**Actinin alpha 4 (ACTN4) in Felis catus**

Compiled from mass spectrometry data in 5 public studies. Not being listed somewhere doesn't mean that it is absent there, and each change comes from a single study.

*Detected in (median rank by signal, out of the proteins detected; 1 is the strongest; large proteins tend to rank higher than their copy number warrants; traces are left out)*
* renal cortex [no. 16 of 2600 (1 study)]
* renal medulla [no. 19 of 2400 (1 study)]
* brain [no. 290 of 1300 (1 study)]
* oocytes [no. 490 of 3200 (1 study)]
* connective tissue [no. 720 of 1800 (1 study)]
* blood serum [no. 870 of 1600 (1 study)]
* skeletal muscle [no. 1400 of 2100 (1 study)]